**Saccharomyces cerevisiae ABZ2 (Aminodeoxychorismate lyase)**

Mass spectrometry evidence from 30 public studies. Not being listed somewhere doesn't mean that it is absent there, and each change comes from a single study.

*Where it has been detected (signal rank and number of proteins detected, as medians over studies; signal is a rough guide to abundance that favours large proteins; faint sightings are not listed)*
- cultured cells [no. 1900 of 3900 (29 studies, middle half 1600 to 2400)]

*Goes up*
- chromatin fraction of alpha-factor G1-arrested Saccharomyces cerevisiae cells; Zeocin vs untreated, in wild-type cells: 1.5-fold (n=3)
- clarified lysate of Saccharomyces cerevisiae BY4742 cells from log-phase culture; desiccated and rehydrated soluble fraction vs total lysate: 2-fold (n=3)

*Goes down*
- Saccharomyces cerevisiae chemostat cultures at dilution rate 0.2 per hour; nitrogen limitation (C/N 50) vs carbon limitation: 1.4-fold (n=2)
- Saccharomyces cerevisiae cells; strain YSy764 vs wild-type BY4741, both in SC medium: 2.7-fold (n=3)
- Saccharomyces cerevisiae cells; strain YSy764 vs wild-type BY4741, both in SCG medium: 6.2-fold (n=3)